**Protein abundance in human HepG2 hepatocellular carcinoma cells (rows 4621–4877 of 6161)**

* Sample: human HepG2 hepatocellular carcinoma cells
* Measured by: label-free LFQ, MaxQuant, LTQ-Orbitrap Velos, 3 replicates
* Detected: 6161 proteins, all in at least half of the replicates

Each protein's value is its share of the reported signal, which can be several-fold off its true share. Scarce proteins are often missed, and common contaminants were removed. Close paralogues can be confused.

| Rank | Gene | Protein | Amount (ppm) | Found in |
| --- | --- | --- | --- | --- |
| 4621 | DECR2 | Peroxisomal 2,4-dienoyl-CoA reductase [(3E)-enoyl-CoA-producing] | 8.3 | 3/3 |
| 4622 | ITFG1 | T-cell immunomodulatory protein | 8.3 | 3/3 |
| 4623 | KIF20A | Kinesin-like protein KIF20A | 8.3 | 3/3 |
| 4624 | BTN2A1 | Butyrophilin subfamily 2 member A1 | 8.3 | 3/3 |
| 4625 | AIDA | Axin interactor, dorsalization-associated protein | 8.3 | 3/3 |
| 4626 | DHRS7B | Dehydrogenase/reductase SDR family member 7B | 8.3 | 3/3 |
| 4627 | DNTTIP1 | Deoxynucleotidyltransferase terminal-interacting protein 1 | 8.2 | 3/3 |
| 4628 | APOBEC3B | DNA dC->dU-editing enzyme APOBEC-3B | 8.2 | 3/3 |
| 4629 | TTC17 | Tetratricopeptide repeat protein 17 | 8.2 | 3/3 |
| 4630 | VPS8 | Vacuolar protein sorting-associated protein 8 homolog | 8.2 | 3/3 |
| 4631 | CFAP298 | Cilia- and flagella-associated protein 298 | 8.2 | 3/3 |
| 4632 | SCGN | Secretagogin | 8.2 | 3/3 |
| 4633 | HLA-C | HLA class I histocompatibility antigen, C alpha chain | 8.2 | 3/3 |
| 4634 | BLTP2 | Bridge-like lipid transfer protein family member 2 | 8.2 | 3/3 |
| 4635 | GEMIN8 | Gem-associated protein 8 | 8.2 | 3/3 |
| 4636 | WDFY3 | WD repeat and FYVE domain-containing protein 3 | 8.2 | 2/3 |
| 4637 | TOX4 | TOX high mobility group box family member 4 | 8.2 | 3/3 |
| 4638 | CREBBP | CREB-binding protein | 8.2 | 3/3 |
| 4639 | TSC22D2 | TSC22 domain family protein 2 | 8.2 | 3/3 |
| 4640 | SMAP1 | Stromal membrane-associated protein 1 | 8.1 | 3/3 |
| 4641 | GATAD2A | Transcriptional repressor p66-alpha | 8.1 | 3/3 |
| 4642 | RNF149 | E3 ubiquitin-protein ligase RNF149 | 8.1 | 3/3 |
| 4643 | ORC5 | Origin recognition complex subunit 5 | 8.1 | 3/3 |
| 4644 | RABIF | Guanine nucleotide exchange factor MSS4 | 8.1 | 2/3 |
| 4645 | DNAJB4 | DnaJ homolog subfamily B member 4 | 8.1 | 3/3 |
| 4646 | CACNA2D1 | Voltage-dependent calcium channel subunit alpha-2/delta-1 | 8.1 | 2/3 |
| 4647 | WDR33 | pre-mRNA 3' end processing protein WDR33 | 8.1 | 3/3 |
| 4648 | KBTBD6 | Kelch repeat and BTB domain-containing protein 6 | 8.1 | 3/3 |
| 4649 | MON1B | Vacuolar fusion protein MON1 homolog B | 8.1 | 3/3 |
| 4650 | PPP2R5C | Serine/threonine-protein phosphatase 2A 56 kDa regulatory subunit gamma isoform | 8.1 | 3/3 |
| 4651 | SURF1 | Surfeit locus protein 1 | 8.1 | 3/3 |
| 4652 | WASF1 | Actin-binding protein WASF1 | 8.1 | 2/3 |
| 4653 | BIRC2 | Baculoviral IAP repeat-containing protein 2 | 8 | 3/3 |
| 4654 | COMMD6 | COMM domain-containing protein 6 | 8 | 3/3 |
| 4655 | MTRR | Methionine synthase reductase | 8 | 3/3 |
| 4656 | COQ6 | Ubiquinone biosynthesis monooxygenase COQ6, mitochondrial | 8 | 3/3 |
| 4657 | PPTC7 | Protein phosphatase PTC7 homolog | 8 | 2/3 |
| 4658 | ASAP1 | Arf-GAP with SH3 domain, ANK repeat and PH domain-containing protein 1 | 8 | 3/3 |
| 4659 | KIF1C | Kinesin-like protein KIF1C | 8 | 3/3 |
| 4660 | MARCKSL1 | MARCKS-related protein | 8 | 3/3 |
| 4661 | HIRIP3 | HIRA-interacting protein 3 | 7.9 | 3/3 |
| 4662 | MAGED1 | Melanoma-associated antigen D1 | 7.9 | 3/3 |
| 4663 | PAK4 | Serine/threonine-protein kinase PAK 4 | 7.9 | 3/3 |
| 4664 | CYTH1 | Cytohesin-1 | 7.9 | 3/3 |
| 4665 | EAF1 | ELL-associated factor 1 | 7.9 | 3/3 |
| 4666 | WIPI2 | WD repeat domain phosphoinositide-interacting protein 2 | 7.9 | 3/3 |
| 4667 | EXT2 | Exostosin-2 | 7.9 | 3/3 |
| 4668 | HMGXB4 | HMG domain-containing protein 4 | 7.9 | 2/3 |
| 4669 | HSPG2 | Basement membrane-specific heparan sulfate proteoglycan core protein | 7.9 | 2/3 |
| 4670 | TTF2 | Transcription termination factor 2 | 7.9 | 3/3 |
| 4671 | HDAC3 | Histone deacetylase 3 | 7.9 | 3/3 |
| 4672 | BTN1A1 | Butyrophilin subfamily 1 member A1 | 7.9 | 2/3 |
| 4673 | ABI2 | Abl interactor 2 | 7.9 | 3/3 |
| 4674 | EPCAM | Epithelial cell adhesion molecule | 7.9 | 3/3 |
| 4675 | NFIC | Nuclear factor 1 C-type | 7.9 | 3/3 |
| 4676 | NCK2 | Cytoplasmic protein NCK2 | 7.9 | 3/3 |
| 4677 | NDC80 | Kinetochore protein NDC80 homolog | 7.9 | 3/3 |
| 4678 | RBMX2 | RNA-binding motif protein, X-linked 2 | 7.9 | 3/3 |
| 4679 | ACYP2 | Acylphosphatase-2 | 7.9 | 2/3 |
| 4680 | USP25 | Ubiquitin carboxyl-terminal hydrolase 25 | 7.9 | 3/3 |
| 4681 | NEK7 | Serine/threonine-protein kinase Nek7 | 7.9 | 3/3 |
| 4682 | STX8 | Syntaxin-8 | 7.9 | 3/3 |
| 4683 | NBEAL1 | Neurobeachin-like protein 1 | 7.8 | 3/3 |
| 4684 | CHD7 | Chromodomain-helicase-DNA-binding protein 7 | 7.8 | 3/3 |
| 4685 | GALNT3 | Polypeptide N-acetylgalactosaminyltransferase 3 | 7.8 | 3/3 |
| 4686 | ZMYM2 | Zinc finger MYM-type protein 2 | 7.8 | 3/3 |
| 4687 | AKAP17A | A-kinase anchor protein 17A | 7.8 | 3/3 |
| 4688 | THOC7 | THO complex subunit 7 | 7.8 | 3/3 |
| 4689 | LETMD1 | LETM1 domain-containing protein 1 | 7.8 | 2/3 |
| 4690 | PTGFRN | Prostaglandin F2 receptor negative regulator | 7.8 | 3/3 |
| 4691 | MAPKAPK3 | MAP kinase-activated protein kinase 3 | 7.8 | 3/3 |
| 4692 | DTNA | Dystrobrevin alpha | 7.8 | 3/3 |
| 4693 | hCG_2043597 | cDNA FLJ44718 fis, clone BRACE3022051 | 7.8 | 3/3 |
| 4694 | CYP1A1 | Cytochrome P450 1A1 | 7.8 | 2/3 |
| 4695 | GTPBP6 | Putative GTP-binding protein 6 | 7.7 | 3/3 |
| 4696 | ATF2 | Cyclic AMP-dependent transcription factor ATF-2 | 7.7 | 2/3 |
| 4697 | PRIM2 | DNA primase large subunit | 7.7 | 3/3 |
| 4698 | PHKA1 | Phosphorylase b kinase regulatory subunit alpha, skeletal muscle isoform | 7.7 | 3/3 |
| 4699 | TBC1D10A | TBC1 domain family member 10A | 7.7 | 3/3 |
| 4700 | PRMT6 | Protein arginine N-methyltransferase 6 | 7.7 | 3/3 |
| 4701 | SIPA1L1 | Signal-induced proliferation-associated 1-like protein 1 | 7.7 | 2/3 |
| 4702 | ZNF800 | Zinc finger protein 800 | 7.7 | 3/3 |
| 4703 | SAP30BP | SAP30-binding protein | 7.7 | 3/3 |
| 4704 | ALG8 | Dolichyl pyrophosphate Glc1Man9GlcNAc2 alpha-1,3-glucosyltransferase | 7.7 | 3/3 |
| 4705 | MT-ND5 | NADH-ubiquinone oxidoreductase chain 5 | 7.7 | 3/3 |
| 4706 | GDAP2 | Ganglioside-induced differentiation-associated protein 2 | 7.6 | 3/3 |
| 4707 | SLC12A9 | Solute carrier family 12 member 9 | 7.6 | 3/3 |
| 4708 | GRK6 | G protein-coupled receptor kinase 6 | 7.6 | 3/3 |
| 4709 | ZHX3 | Zinc fingers and homeoboxes protein 3 | 7.6 | 3/3 |
| 4710 | CUTC | Copper homeostasis protein cutC homolog | 7.6 | 3/3 |
| 4711 | RAB31 | Ras-related protein Rab-31 | 7.6 | 3/3 |
| 4712 | TYMS | Thymidylate synthase | 7.6 | 3/3 |
| 4713 | SPRYD7 | SPRY domain-containing protein 7 | 7.6 | 3/3 |
| 4714 | TRAPPC9 | Trafficking protein particle complex subunit 9 | 7.6 | 3/3 |
| 4715 | RP2 | Protein XRP2 | 7.6 | 3/3 |
| 4716 | MBD4 | Methyl-CpG-binding domain protein 4 | 7.6 | 3/3 |
| 4717 | CDC45 | Cell division control protein 45 homolog | 7.6 | 3/3 |
| 4718 | COL1A1 | Collagen alpha-1(I) chain | 7.6 | 3/3 |
| 4719 | RNF214 | RING finger protein 214 | 7.6 | 3/3 |
| 4720 | SLC43A1 | Large neutral amino acids transporter small subunit 3 | 7.6 | 2/3 |
| 4721 | INPP5A | Inositol polyphosphate-5-phosphatase A | 7.5 | 3/3 |
| 4722 | ARAF | Serine/threonine-protein kinase A-Raf | 7.5 | 3/3 |
| 4723 | CGGBP1 | CGG triplet repeat-binding protein 1 | 7.5 | 3/3 |
| 4724 | PSMG3 | Proteasome assembly chaperone 3 | 7.5 | 3/3 |
| 4725 | MAPK13 | Mitogen-activated protein kinase 13 | 7.5 | 3/3 |
| 4726 | NRM | Nurim | 7.5 | 3/3 |
| 4727 | XPO6 | Exportin-6 | 7.5 | 3/3 |
| 4728 | IFITM3 | Interferon-induced transmembrane protein 3 | 7.5 | 3/3 |
| 4729 | NEO1 | Neogenin | 7.5 | 3/3 |
| 4730 | MECR | Enoyl-[acyl-carrier-protein] reductase, mitochondrial | 7.5 | 3/3 |
| 4731 | WWC2 | Protein WWC2 | 7.5 | 3/3 |
| 4732 | PTS | 6-pyruvoyl tetrahydrobiopterin synthase | 7.5 | 3/3 |
| 4733 | TRABD | TraB domain-containing protein | 7.5 | 3/3 |
| 4734 | SMIM20 | Small integral membrane protein 20 | 7.4 | 2/3 |
| 4735 | RRN3 | RNA polymerase I-specific transcription initiation factor RRN3 | 7.4 | 3/3 |
| 4736 | DDHD2 | Triacylglycerol hydrolase DDHD2 | 7.4 | 3/3 |
| 4737 | CMTM3 | CKLF-like MARVEL transmembrane domain-containing protein 3 | 7.4 | 2/3 |
| 4738 | TRADD | Tumor necrosis factor receptor type 1-associated DEATH domain protein | 7.4 | 3/3 |
| 4739 | HSCB | Iron-sulfur cluster co-chaperone protein HscB | 7.4 | 3/3 |
| 4740 | SCRN3 | Secernin-3 | 7.4 | 3/3 |
| 4741 | PPP1R18 | Phostensin | 7.4 | 3/3 |
| 4742 | FOXP4 | Forkhead box protein P4 | 7.4 | 3/3 |
| 4743 | POGLUT2 | Protein O-glucosyltransferase 2 | 7.4 | 3/3 |
| 4744 | INPPL1 | Phosphatidylinositol 3,4,5-trisphosphate 5-phosphatase 2 | 7.4 | 3/3 |
| 4745 | ICA1 | Islet cell autoantigen 1 | 7.4 | 2/3 |
| 4746 | TRIM11 | E3 ubiquitin-protein ligase TRIM11 | 7.3 | 3/3 |
| 4747 | TMUB2 | Transmembrane and ubiquitin-like domain-containing protein 2 | 7.3 | 2/3 |
| 4748 | TSPAN6 | Tetraspanin-6 | 7.3 | 3/3 |
| 4749 | HPS3 | BLOC-2 complex member HPS3 | 7.3 | 3/3 |
| 4750 | GNG4 | Guanine nucleotide-binding protein G(I)/G(S)/G(O) subunit gamma-4 | 7.3 | 3/3 |
| 4751 | UIMC1 | BRCA1-A complex subunit RAP80 | 7.3 | 3/3 |
| 4752 | RBPMS | RNA-binding protein with multiple splicing | 7.3 | 3/3 |
| 4753 | AMT | Aminomethyltransferase, mitochondrial | 7.3 | 2/3 |
| 4754 | FBXO38 | F-box only protein 38 | 7.3 | 2/3 |
| 4755 | BAG1 | BAG family molecular chaperone regulator 1 | 7.3 | 3/3 |
| 4756 | ANKRD13A | Ankyrin repeat domain-containing protein 13A | 7.3 | 3/3 |
| 4757 | TRIOBP | TRIO and F-actin-binding protein | 7.3 | 3/3 |
| 4758 | SMG7 | Nonsense-mediated mRNA decay factor SMG7 | 7.3 | 2/3 |
| 4759 | PCNP | PEST proteolytic signal-containing nuclear protein | 7.3 | 3/3 |
| 4760 | EHMT1 | Histone-lysine N-methyltransferase EHMT1 | 7.3 | 2/3 |
| 4761 | CDK5RAP2 | CDK5 regulatory subunit-associated protein 2 | 7.3 | 3/3 |
| 4762 | FBXW11 | F-box/WD repeat-containing protein 11 | 7.2 | 3/3 |
| 4763 | RNF220 | E3 ubiquitin-protein ligase RNF220 | 7.2 | 3/3 |
| 4764 | GSDMD | Gasdermin-D | 7.2 | 2/3 |
| 4765 | ASCC1 | Activating signal cointegrator 1 complex subunit 1 | 7.2 | 3/3 |
| 4766 | SNRK | SNF-related serine/threonine-protein kinase | 7.2 | 2/3 |
| 4767 | BRD7 | Bromodomain-containing protein 7 | 7.2 | 3/3 |
| 4768 | ZFC3H1 | Zinc finger C3H1 domain-containing protein | 7.2 | 3/3 |
| 4769 | PEX16 | Peroxisomal membrane protein PEX16 | 7.2 | 3/3 |
| 4770 | PAXX | Protein PAXX | 7.2 | 3/3 |
| 4771 | BCKDK | Branched-chain alpha-ketoacid dehydrogenase kinase | 7.2 | 2/3 |
| 4772 | GNA12 | Guanine nucleotide-binding protein subunit alpha-12 | 7.2 | 3/3 |
| 4773 | GATAD2B | Transcriptional repressor p66-beta | 7.2 | 3/3 |
| 4774 | MAN1A2 | Mannosyl-oligosaccharide 1,2-alpha-mannosidase IB | 7.1 | 3/3 |
| 4775 | ZNF148 | Zinc finger protein 148 | 7.1 | 3/3 |
| 4776 | TTC13 | Tetratricopeptide repeat protein 13 | 7.1 | 3/3 |
| 4777 | TNFRSF10A | Tumor necrosis factor receptor superfamily member 10A | 7.1 | 3/3 |
| 4778 | MIS12 | Protein MIS12 homolog | 7.1 | 3/3 |
| 4779 | KRI1 | Protein KRI1 homolog | 7.1 | 3/3 |
| 4780 | SLC4A7 | Sodium bicarbonate cotransporter 3 | 7.1 | 3/3 |
| 4781 | GTF2H3 | General transcription factor IIH subunit 3 | 7.1 | 2/3 |
| 4782 | NF1 | Neurofibromin | 7.1 | 3/3 |
| 4783 | DDHD1 | Phospholipase DDHD1 | 7.1 | 3/3 |
| 4784 | TUBGCP4 | Gamma-tubulin complex component 4 | 7.1 | 3/3 |
| 4785 | KIF16B | Kinesin-like protein KIF16B | 7.1 | 3/3 |
| 4786 | HPDL | 4-hydroxyphenylpyruvate dioxygenase-like protein | 7.1 | 3/3 |
| 4787 | BCR | Breakpoint cluster region protein | 7.1 | 3/3 |
| 4788 | VMA21 | Vacuolar ATPase assembly integral membrane protein VMA21 | 7.1 | 3/3 |
| 4789 | GPAA1 | GPI-anchor transamidase component GPAA1 | 7 | 3/3 |
| 4790 | PIK3R1 | Phosphatidylinositol 3-kinase regulatory subunit alpha | 7 | 3/3 |
| 4791 | NF2 | Merlin | 7 | 3/3 |
| 4792 | CLK3 | Dual specificity protein kinase CLK3 | 7 | 2/3 |
| 4793 | BUB1B | Mitotic checkpoint serine/threonine-protein kinase BUB1 beta | 7 | 3/3 |
| 4794 | TCEA3 | Transcription elongation factor A protein 3 | 7 | 2/3 |
| 4795 | CTSL | Procathepsin L | 7 | 3/3 |
| 4796 | SESTD1 | SEC14 domain and spectrin repeat-containing protein 1 | 7 | 3/3 |
| 4797 | RASA2 | Ras GTPase-activating protein 2 | 7 | 3/3 |
| 4798 | AADAT | Kynurenine/alpha-aminoadipate aminotransferase, mitochondrial | 7 | 3/3 |
| 4799 | PDZD11 | PDZ domain-containing protein 11 | 7 | 2/3 |
| 4800 | MIB1 | E3 ubiquitin-protein ligase MIB1 | 7 | 2/3 |
| 4801 | FYCO1 | FYVE and coiled-coil domain-containing protein 1 | 7 | 3/3 |
| 4802 | TNFAIP3 | Tumor necrosis factor alpha-induced protein 3 | 7 | 3/3 |
| 4803 | PLPP6 | Polyisoprenoid diphosphate/phosphate phosphohydrolase PLPP6 | 7 | 3/3 |
| 4804 | GSTZ1 | Maleylacetoacetate isomerase | 6.9 | 3/3 |
| 4805 | TMEM209 | Transmembrane protein 209 | 6.9 | 3/3 |
| 4806 | ARID2 | AT-rich interactive domain-containing protein 2 | 6.9 | 3/3 |
| 4807 | FBXO21 | F-box only protein 21 | 6.9 | 3/3 |
| 4808 | CDKN1B | Cyclin-dependent kinase inhibitor 1B | 6.9 | 3/3 |
| 4809 | DPP8 | Dipeptidyl peptidase 8 | 6.9 | 3/3 |
| 4810 | WDR47 | WD repeat-containing protein 47 | 6.9 | 3/3 |
| 4811 | STEAP1 | STEAP1 protein | 6.9 | 3/3 |
| 4812 | ALG3 | Dol-P-Man:Man(5)GlcNAc(2)-PP-Dol alpha-1,3-mannosyltransferase | 6.8 | 3/3 |
| 4813 | TCP11L1 | T-complex protein 11-like protein 1 | 6.8 | 3/3 |
| 4814 | GALNT4 | Polypeptide N-acetylgalactosaminyltransferase 4 | 6.8 | 2/3 |
| 4815 | PINX1 | PIN2/TERF1-interacting telomerase inhibitor 1 | 6.8 | 3/3 |
| 4816 | DMAP1 | DNA methyltransferase 1-associated protein 1 | 6.8 | 3/3 |
| 4817 | CLCN6 | H(+)/Cl(-) exchange transporter 6 | 6.8 | 3/3 |
| 4818 | MAP7D1 | MAP7 domain-containing protein 1 | 6.8 | 3/3 |
| 4819 | AP1S3 | AP-1 complex subunit sigma-3 | 6.8 | 3/3 |
| 4820 | CCNL1 | Cyclin-L1 | 6.8 | 3/3 |
| 4821 | TMEM9 | Proton-transporting V-type ATPase complex assembly regulator TMEM9 | 6.8 | 3/3 |
| 4822 | SLC13A5 | Na(+)/citrate cotransporter | 6.7 | 2/3 |
| 4823 | PARP14 | Protein mono-ADP-ribosyltransferase PARP14 | 6.7 | 3/3 |
| 4824 | S100A14 | Protein S100-A14 | 6.7 | 3/3 |
| 4825 | INTS11 | Integrator complex subunit 11 | 6.7 | 3/3 |
| 4826 | KIF23 | Kinesin-like protein KIF23 | 6.7 | 3/3 |
| 4827 | DNAJB2 | DnaJ homolog subfamily B member 2 | 6.7 | 2/3 |
| 4828 | EIF4ENIF1 | Eukaryotic translation initiation factor 4E transporter | 6.7 | 3/3 |
| 4829 | ZNF512B | Zinc finger protein 512B | 6.7 | 3/3 |
| 4830 | WDR45 | WD repeat domain phosphoinositide-interacting protein 4 | 6.7 | 3/3 |
| 4831 | NUP42 | Nucleoporin NUP42 | 6.7 | 3/3 |
| 4832 | CLEC16A | Protein CLEC16A | 6.7 | 3/3 |
| 4833 | ELP6 | Elongator complex protein 6 | 6.6 | 2/3 |
| 4834 | AP4E1 | AP-4 complex subunit epsilon-1 | 6.6 | 3/3 |
| 4835 | MB | cDNA FLJ55163, highly similar to Myoglobin | 6.6 | 3/3 |
| 4836 | TBC1D10B | TBC1 domain family member 10B | 6.6 | 3/3 |
| 4837 | INPP5K | Inositol polyphosphate 5-phosphatase K | 6.6 | 3/3 |
| 4838 | EXOSC4 | Exosome complex component RRP41 | 6.6 | 3/3 |
| 4839 | FNBP4 | Formin-binding protein 4 | 6.6 | 3/3 |
| 4840 | ZNF451 | E3 SUMO-protein ligase ZNF451 | 6.6 | 3/3 |
| 4841 | MYBL2 | Myb-related protein B | 6.6 | 2/3 |
| 4842 | TATDN3 | Deoxyribonuclease TATDN3 | 6.6 | 2/3 |
| 4843 | EOGT | EGF domain-specific O-linked N-acetylglucosamine transferase | 6.6 | 3/3 |
| 4844 | AMDHD2 | N-acetylglucosamine-6-phosphate deacetylase | 6.6 | 3/3 |
| 4845 | TOP3A | DNA topoisomerase 3-alpha | 6.6 | 3/3 |
| 4846 | PPT2 | Lysosomal thioesterase PPT2 | 6.6 | 3/3 |
| 4847 | AGO3 | Protein argonaute-3 | 6.6 | 3/3 |
| 4848 | KANK1 | KN motif and ankyrin repeat domain-containing protein 1 | 6.6 | 3/3 |
| 4849 | SUFU | Suppressor of fused homolog | 6.6 | 2/3 |
| 4850 | TCF25 | Ribosome quality control complex subunit TCF25 | 6.6 | 3/3 |
| 4851 | PDE4DIP | Myomegalin | 6.6 | 3/3 |
| 4852 | NOCT | Nocturnin | 6.6 | 3/3 |
| 4853 | NUSAP1 | Nucleolar and spindle-associated protein 1 | 6.6 | 3/3 |
| 4854 | SERINC5 | Serine incorporator 5 | 6.5 | 2/3 |
| 4855 | FHIP1A | FHF complex subunit HOOK-interacting protein 1A | 6.5 | 2/3 |
| 4856 | POLR3K | DNA-directed RNA polymerase III subunit RPC10 | 6.5 | 2/3 |
| 4857 | DAPK1 | Death-associated protein kinase 1 | 6.5 | 2/3 |
| 4858 | CGN | Cingulin | 6.5 | 3/3 |
| 4859 | SLC6A9 | Sodium- and chloride-dependent glycine transporter 1 | 6.5 | 3/3 |
| 4860 | MTO1 | 5-taurinomethyluridine-[tRNA] synthase subunit MTO1, mitochondrial | 6.5 | 2/3 |
| 4861 | CTSS | Cathepsin S | 6.5 | 2/3 |
| 4862 | ABCB6 | ATP-binding cassette sub-family B member 6 | 6.5 | 3/3 |
| 4863 | BIN1 | Myc box-dependent-interacting protein 1 | 6.5 | 3/3 |
| 4864 | BRD1 | Bromodomain-containing protein 1 | 6.5 | 3/3 |
| 4865 | INO80C | INO80 complex subunit C | 6.5 | 2/3 |
| 4866 | TDRKH | Tudor and KH domain-containing protein | 6.5 | 3/3 |
| 4867 | ABHD17B | Alpha/beta hydrolase domain-containing protein 17B | 6.4 | 3/3 |
| 4868 | C1orf52 | UPF0690 protein C1orf52 | 6.4 | 3/3 |
| 4869 | JAK1 | Tyrosine-protein kinase JAK1 | 6.4 | 3/3 |
| 4870 | FASTKD3 | FAST kinase domain-containing protein 3, mitochondrial | 6.4 | 3/3 |
| 4871 | FBXL12 | F-box/LRR-repeat protein 12 | 6.4 | 3/3 |
| 4872 | IRF3 | Interferon regulatory factor 3 | 6.4 | 3/3 |
| 4873 | MGA | MAX gene-associated protein | 6.4 | 3/3 |
| 4874 | NR2F2 | COUP transcription factor 2 | 6.4 | 3/3 |
| 4875 | ULK3 | Serine/threonine-protein kinase ULK3 | 6.4 | 3/3 |
| 4876 | ZWILCH | Protein zwilch homolog | 6.4 | 3/3 |
| 4877 | BEND3 | BEN domain-containing protein 3 | 6.4 | 3/3 |